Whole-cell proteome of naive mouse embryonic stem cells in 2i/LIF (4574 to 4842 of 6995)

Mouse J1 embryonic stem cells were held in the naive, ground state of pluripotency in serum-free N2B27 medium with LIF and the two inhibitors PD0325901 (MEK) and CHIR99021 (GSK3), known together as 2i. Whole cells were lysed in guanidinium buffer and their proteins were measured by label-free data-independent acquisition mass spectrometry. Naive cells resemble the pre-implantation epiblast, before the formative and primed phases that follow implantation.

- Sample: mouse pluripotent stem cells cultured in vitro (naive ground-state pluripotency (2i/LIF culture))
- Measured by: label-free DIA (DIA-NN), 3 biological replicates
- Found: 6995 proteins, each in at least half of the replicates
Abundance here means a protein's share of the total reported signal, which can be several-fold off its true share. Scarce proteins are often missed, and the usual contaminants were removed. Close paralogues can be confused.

Ptar1: 12 ppm; Drosha: 12 ppm; Rasa2: 12 ppm; Pus7l: 12 ppm; Plscr1: 12 ppm; Rrp36: 12 ppm; Pithd1: 12 ppm; Tonsl: 12 ppm; Ube2d2b: 12 ppm; Gorab: 12 ppm; Dhx40: 12 ppm; Kif1a: 12 ppm; Etnk1: 12 ppm; Tsc2: 12 ppm; Gemin7: 12 ppm; Nthl1: 12 ppm; Bod1: 12 ppm; Spg21: 12 ppm; Nhsl1: 12 ppm; Cars2: 12 ppm; Slc25a22: 12 ppm; Tmem230: 12 ppm; Haus2: 12 ppm; Taf11: 12 ppm; Ubac1: 12 ppm; Gse1: 12 ppm; Resf1: 12 ppm; Gps2: 12 ppm.
Scd1: 12 ppm; Ankzf1: 12 ppm; Prmt6: 12 ppm; Ssbp2/Ssbp3: 12 ppm; Pikfyve: 12 ppm; Mest: 12 ppm; Zfx: 12 ppm; Nars2: 12 ppm; Gsk3a: 12 ppm; Gabpb2: 12 ppm; Diablo: 12 ppm; Ppp6r1: 12 ppm; Hmg20b: 12 ppm; Rptor: 12 ppm; Zmym3: 12 ppm; Agpat4: 12 ppm; Herc1: 12 ppm; Krt18: 12 ppm; Tor1a: 12 ppm; Ccdc117: 12 ppm; Tab2: 12 ppm; Cxxc5: 12 ppm; Gosr1: 12 ppm; Smap2: 12 ppm; Atp7a: 12 ppm; Itgb3bp: 12 ppm; Brpf3: 12 ppm; Bcl7c: 12 ppm.
Stat1: 12 ppm; Cep97: 12 ppm; Lrr1: 12 ppm; Ska3: 12 ppm; Mcu: 12 ppm; Gopc: 12 ppm; Fam98c: 11 ppm; Nedd1: 11 ppm; Rhpn2: 11 ppm; Dpcd: 11 ppm; Rdh13: 11 ppm; Cbs: 11 ppm; Trappc2: 11 ppm; Aars2: 11 ppm; Mkrn1: 11 ppm; Tgif1: 11 ppm; Osbpl8: 11 ppm; Cog3: 11 ppm; Utp14b: 11 ppm; Mrpl4: 11 ppm; Zfc3h1: 11 ppm; Sos1: 11 ppm; Amacr: 11 ppm; Spag9: 11 ppm; Naa30: 11 ppm; Mmab: 11 ppm; Cdin1: 11 ppm; Lpcat1: 11 ppm.
Cdca7l: 11 ppm; Exosc4: 11 ppm; Yipf3: 11 ppm; Ubac2: 11 ppm; Ahsa2: 11 ppm; Atp6v0a1: 11 ppm; Nktr: 11 ppm; Uqcc5: 11 ppm; Maged1: 11 ppm; Fbxl18: 11 ppm; Cttnbp2nl: 11 ppm; Ephb4: 11 ppm; Pprc1: 11 ppm; Auh: 11 ppm; Mrpl57: 11 ppm; Gatad1: 11 ppm; Mprip: 11 ppm; Cyb5r4: 11 ppm; Smarcc2: 11 ppm; Clasrp: 11 ppm; Med8: 11 ppm; Papolg: 11 ppm; Znf428: 11 ppm; Aff4: 11 ppm; Dhx35: 11 ppm; Samd4b: 11 ppm; Tsen2: 11 ppm; Arl8a: 11 ppm, seen in 2 of 3.
Ndufb6: 11 ppm; Ccdc90b: 11 ppm; Cbr4: 11 ppm; Ube2h: 11 ppm; Prdm1: 11 ppm; Dtnbp1: 11 ppm; Stx5: 11 ppm; Gbf1: 11 ppm; Basp1: 11 ppm; Cenpn: 11 ppm; Cep135: 11 ppm; Gpbp1: 11 ppm; Itch: 11 ppm; Numb: 11 ppm; Dpysl5: 11 ppm; Caprin2: 11 ppm; Wwc2: 11 ppm; Nptn: 11 ppm; Tax1bp3: 11 ppm; Ifrd1: 11 ppm; Fkbp11: 11 ppm; Mis12: 11 ppm; Tab3: 11 ppm; Camk1d: 11 ppm; Fuca1: 11 ppm; Cald1: 11 ppm; Exoc2: 11 ppm; Trip6: 11 ppm.
Myd88: 11 ppm; Dnm3: 11 ppm; Fam107b: 11 ppm; Smg8: 11 ppm; Ddx59: 11 ppm; Tp53bp2: 11 ppm; Zfp646: 11 ppm; Txnl4b: 11 ppm; Med26: 11 ppm; Smurf1: 11 ppm; Senp6: 11 ppm; Kbtbd8: 11 ppm; Syt7: 11 ppm, seen in 2 of 3; Rad9a: 11 ppm; Aagab: 11 ppm; Mcat: 11 ppm; Tmed4: 11 ppm; QNG1: 11 ppm; Mtmr9: 11 ppm; Mtnd5: 11 ppm; Mpc2: 11 ppm; Shprh: 11 ppm; Fgd5: 11 ppm; Cdk17: 11 ppm; Steep1: 11 ppm; Gne: 11 ppm; Dennd2b: 11 ppm; Crocc: 11 ppm.
Snx15: 11 ppm; Nf1: 11 ppm; Tpgs1: 11 ppm; Gng5: 11 ppm; Alg9: 11 ppm; Itpka: 11 ppm; Gm56451: 11 ppm; Tacc1: 11 ppm; Katnb1: 11 ppm; Tpd52l1: 11 ppm; Nabp1: 11 ppm; Rpap2: 11 ppm; Grhl2: 11 ppm; Nectin4: 11 ppm; Qrsl1: 11 ppm; Gli2: 11 ppm; Ibtk: 11 ppm; Elmo2: 11 ppm; Golm2: 11 ppm; Rc3h1: 11 ppm; Kat6a: 11 ppm; Rap2c: 11 ppm; Alkbh3: 11 ppm; Arl2bp: 11 ppm; Vps51: 11 ppm; Rlf: 11 ppm; Wasf1: 11 ppm; Wdr37: 11 ppm.
Pop7: 11 ppm; Rab27a: 11 ppm; Phf8: 11 ppm; Myo5a: 11 ppm; Ska1: 11 ppm; Cwc15: 11 ppm; Lemd2: 11 ppm; Sparc: 11 ppm; Ehbp1: 11 ppm; Herc2: 11 ppm; Hip1: 11 ppm; Vps50: 11 ppm; Map2: 11 ppm; Ears2: 11 ppm; Cdk5rap1: 10 ppm; Scamp1: 10 ppm; Hspa2: 10 ppm; Mtg1: 10 ppm; Fam133b: 10 ppm; Stim1: 10 ppm; Tusc3: 10 ppm; Cep83: 10 ppm, seen in 2 of 3; Mlh1: 10 ppm; Pla2g6: 10 ppm; Ankrd49: 10 ppm; Txnip: 10 ppm; Commd7: 10 ppm; Znf507: 10 ppm.
Akap9: 10 ppm; Jagn1: 10 ppm; Zfp444: 10 ppm; Gtsf1l: 10 ppm; Rab39b: 10 ppm; Cyfip2: 10 ppm; Fam91a1: 10 ppm; Erich1: 10 ppm; Dsg2: 10 ppm; Reep5: 10 ppm; Sp1: 10 ppm; Kansl1: 10 ppm; Pttg1: 10 ppm; Man2a1: 10 ppm; Nagk: 10 ppm; Depdc7: 10 ppm; Ints5: 10 ppm; Smg1: 10 ppm; Tfcp2: 10 ppm; Map2k3: 10 ppm; Ttn: 10 ppm; Mzt2: 10 ppm; Q8C5K5 (Uncharacterized protein CXorf38 homolog): 10 ppm; Fahd2a: 10 ppm; Abraxas2: 10 ppm; Coa6: 10 ppm; Slc12a4: 10 ppm; Vps37b: 10 ppm.
Desi2: 10 ppm; Heatr5b: 10 ppm; Bloc1s4: 10 ppm; Fhip1b: 10 ppm; Man2c1: 10 ppm; Ccdc88a: 10 ppm; Trip4: 10 ppm; Cdk8: 10 ppm; Sipa1l1: 10 ppm; Fra10ac1: 10 ppm; Ebp: 10 ppm; Nsd3: 10 ppm; Sirt2: 10 ppm; Lsm5: 10 ppm, seen in 2 of 3; Rnf7: 10 ppm; Kdm6a: 10 ppm; Mroh1: 10 ppm.